Blood plasma proteome of adult human sepsis patients in intensive care

EDTA plasma was collected from adults in intensive care who met the Sepsis-3 definition, either bacterial sepsis or critical COVID-19. Samples were taken on the first and fourth day of treatment. The plasma was digested without depleting abundant proteins and analysed by data-independent acquisition mass spectrometry. This list pools all patients, both time points and all of the proteome subtypes that the study defined by clustering.

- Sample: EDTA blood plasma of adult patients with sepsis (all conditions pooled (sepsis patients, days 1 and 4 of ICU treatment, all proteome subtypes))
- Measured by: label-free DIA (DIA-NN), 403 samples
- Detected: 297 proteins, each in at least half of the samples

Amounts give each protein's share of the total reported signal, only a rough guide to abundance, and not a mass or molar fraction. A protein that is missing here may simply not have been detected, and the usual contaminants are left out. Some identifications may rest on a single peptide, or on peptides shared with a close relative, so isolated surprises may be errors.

ALB: 26%; Immunoglobulin gamma-1 heavy chain (P0DOX5): 9.7%; HP: 6.5%; SERPINA1: 6.4%; IGHG2: 5.3%; IGKC: 4.9%; FGA: 3.6%; IGHA1: 3.3%; FGB: 3%; IGLC3: 2.5%; FGG: 1.7%; APOA1: 1.6%; SERPINA3: 1.3%; Immunoglobulin kappa light chain (P0DOX7): 1.3%; C3: 1.1%; IGHM: 0.94%; TF: 0.82%; HPX: 0.8%; A2M: 0.74%; Immunoglobulin lambda-1 light chain (P0DOX8): 0.7%; IGKV3-20: 0.7%; IGHG4: 0.64%; IGKV3-7: 0.6%; SERPING1: 0.6%; SAA1: 0.53%; IGKV3D-11: 0.49%; VTN: 0.41%; HBB: 0.36%; HBA1: 0.36%.
C4B: 0.35%; GC: 0.32%; CRP: 0.32%; A1BG: 0.32%; ITIH4: 0.3%; APOB: 0.28%; APOE: 0.26%; SAA2: 0.25%; CP: 0.24%; IGHV3-15: 0.22%; LRG1: 0.22%; CFB: 0.22%; ORM1: 0.2%; KNG1: 0.19%; APOA2: 0.17%; SERPINC1: 0.17%; TTR: 0.15%; ITIH2: 0.15%; C9: 0.15%; C1QC: 0.14%; FN1: 0.14%; IGKV4-1: 0.13%; IGKV3D-20: 0.13%; APOH: 0.13%; AGT: 0.13%; AHSG: 0.13%; C1QB: 0.12%; SERPIND1: 0.12%; IGHV3-74: 0.11%.
CFH: 0.11%; CLU: 0.11%; APCS: 0.11%; ITIH1: 0.11%; SAA4: 0.11%; ORM2: 0.11%; C5: 0.11%; Immunoglobulin alpha-2 heavy chain (P0DOX2): 0.1%; JCHAIN: 0.099%; PLG: 0.099%; IGKV2-28: 0.096%; C1S: 0.094%; IGLV7-43: 0.092%; IGHG3: 0.086%; IGHV6-1: 0.081%; APOC3: 0.078%; AMBP: 0.076%; F2: 0.075%; C4BPA: 0.073%; HRG: 0.069%; APOA4: 0.068%; SERPINF2: 0.064%; C1QA: 0.063%; ITIH3: 0.063%; PROS1: 0.061%; APOC1: 0.061%; LCP1: 0.059%; IGKV1-39: 0.059%; SERPINF1: 0.058%.
IGKV1D-33: 0.055%; CD5L: 0.054%; IGHV3-7: 0.051%; APOM: 0.051%; IGLV1-47: 0.05%; AFM: 0.049%; APOD: 0.049%; Immunoglobulin mu heavy chain (P0DOX6): 0.049%; GSN: 0.048%; C18orf63: 0.048%; ACTB: 0.045%; IGHV4-39: 0.043%; IGKV1-8: 0.041%; AZGP1: 0.041%; CPN2: 0.04%; IGLV8-61: 0.039%; F12: 0.036%; C8G: 0.036%; C7: 0.034%; PON1: 0.034%; LBP: 0.034%; IGHV3-49: 0.033%; CPN1: 0.033%; LUM: 0.033%; C4A: 0.032%; IGKV2-24: 0.032%; C6: 0.032%; CFI: 0.031%; RBP4: 0.031%.
IGLV1-51: 0.03%; IGLV3-21: 0.03%; IGLV2-14: 0.03%; APOC2: 0.029%; SERPINA6: 0.028%; C1R: 0.028%; C8A: 0.028%; IGLV1-40: 0.028%; IGKV3D-15: 0.027%; KLKB1: 0.026%; C2: 0.026%; IGLV3-27: 0.024%; F10: 0.024%; IGLV2-8: 0.023%; APOL1: 0.022%; VWF: 0.02%; C8B: 0.02%; IGKV1-17: 0.019%; SERPINA7: 0.019%; F9: 0.018%; CPB2: 0.018%; FCN3: 0.018%; HBD: 0.017%; Immunoglobulin delta heavy chain (P0DOX3): 0.017%; LGALS3BP: 0.016%; PGLYRP2: 0.016%; SERPINA4: 0.014%; HPR: 0.014%; PZP: 0.013%.
IGKV2-30: 0.013%; FBLN1: 0.013%; CFHR1: 0.013%; IGHV5-51: 0.012%; IGHV2-26: 0.012%; IGLV4-69: 0.012%; IGFALS: 0.012%; Immunoglobulin epsilon heavy chain (P0DOX4): 0.011%; MASP2: 0.011%; GPX3: 0.01%; IGKV1D-8: 0.0093%; IGLV9-49: 0.009%; CA1: 0.0088%; GPLD1: 0.0087%; IGKV1D-13: 0.0087%; SELENOP: 0.0086%; CFD: 0.0085%; IGHV3-23: 0.0085%; IGLV3-10: 0.0082%; F5: 0.0082%; MASP1: 0.0082%; FETUB: 0.008%; APOC4: 0.008%; ACTC1: 0.0079%; SERPINA5: 0.0079%; PPBP: 0.0076%; C1RL: 0.0075%; IGKV1-5: 0.0075%; S100A9: 0.0074%.
ADH1C: 0.0071%; IGHV1-18: 0.0071%; IGHV1-69: 0.007%; CD14: 0.0068%; F11: 0.0067%; IGHV1-2: 0.0066%; IGKV1-27: 0.0064%; IGFBP3: 0.0063%; IGKV1-16: 0.0063%; LYZ: 0.0062%; S100A8: 0.0062%; SERPINA10: 0.0061%; CFHR5: 0.0061%; FCGBP: 0.006%; IGLV2-18: 0.0059%; IGHV4-4: 0.0059%; ATRN: 0.0059%; ECM1: 0.0058%; IGKV1D-16: 0.0058%; PRG4: 0.0057%; CST3: 0.0055%; THBS1: 0.0053%; LPA: 0.0051%; QSOX1: 0.0051%; B2M: 0.0051%; IGKV6-21: 0.005%; F13A1: 0.005%; CFHR4: 0.0049%; TGFBI: 0.0048%.
GP1BA: 0.0048%; H2AC11: 0.0047%; ALDOB: 0.0046%; MST1: 0.0046%; EFEMP1: 0.0045%; FGL1: 0.0043%; IGLV2-11: 0.0043%; BTD: 0.0042%; IGHV3-38: 0.0041%; TFRC: 0.0041%; IGLV3-19: 0.0039%; APOF: 0.0039%; H2BC12: 0.0038%; CFL1: 0.0038%; IGKV2D-29: 0.0038%; LCAT: 0.0035%; PROZ: 0.0035%; HABP2: 0.0034%; PEBP1: 0.0034%; PLTP: 0.0033%; PF4: 0.0032%; IGLV3-9: 0.0031%; IGFBP2: 0.003%; SELL: 0.003%; IGKV6D-21: 0.003%; IGHV1-46: 0.003%; ALDOA: 0.003%; CLEC3B: 0.0029%; MYH9: 0.0029%.
FCGR3A: 0.0027%; F13B: 0.0027%; PROC: 0.0026%; PTGDS: 0.0026%; PIGR: 0.0026%; PRDX2: 0.0026%; IGLV1-36: 0.0025%; FLNA: 0.0025%; GAPDH: 0.0025%; C4BPB: 0.0025%; MAN1A1: 0.0025%; MBL2: 0.0024%; VCAM1: 0.0024%; HGFAC: 0.0024%; CHI3L1: 0.0023%; HSPA5: 0.0023%; BCHE: 0.0023%; IGHV3-72: 0.0023%; HSPA8: 0.0023%; SHBG: 0.0023%; ALDH1A1: 0.002%; TLN1: 0.002%; LDHB: 0.0018%; CNDP1: 0.0018%; GSTO1: 0.0017%; PRDX6: 0.0016%; ENO1: 0.0016%; CDH5: 0.0016%; HSP90AA1: 0.0015%.
EEF1A1: 0.0015%; LDHA: 0.0015%; H4C1: 0.0014%; CA2: 0.0014%; SOD3: 0.0014%; YWHAZ: 0.0014%; ITGA2B: 0.0014%; AGXT: 0.0013%; HSP90B1: 0.0012%; CTSD: 0.0012%; ADIPOQ: 0.0012%; PFN1: 0.0012%; MSN: 0.0012%; B4GALT5: 0.0011%; VCL: 0.0011%; MB: 0.001%; CAT: 0.001%; TUBA1B: 0.00097%; VSIG4: 0.00093%; RAP1B: 0.00091%; PRTN3: 0.00077%; TALDO1: 0.00068%; LCN2: 0.00067%; IGLV6-57: 0.00064%; ACTN1: 0.00064%; TKT: 0.00058%; PEPD: 0.00051%; CAMP: 0.00044%; PDIA3: 0.00039%.
P4HB: 0.00035%; ICOSLG: 0.00028%; SELENBP1: 0.00027%; UGP2: 0.00025%; YWHAQ: 0.00024%; ZYX: 0.00022%; HSP90AB1: 0.00014%.

Albumin, immunoglobulins, haptoglobin, alpha-1-antitrypsin and fibrinogen dominate, as expected for undepleted plasma. The acute-phase proteins serum amyloid A-1 and C-reactive protein rank among the top few dozen, well above where they sit in healthy plasma, which fits systemic inflammation. Haemoglobin chains and carbonic anhydrase 2 most likely come from red cells lysed during sampling. The samples are not independent: they include repeat samples from the same patients at two time points, so they come from fewer individuals than the number of samples.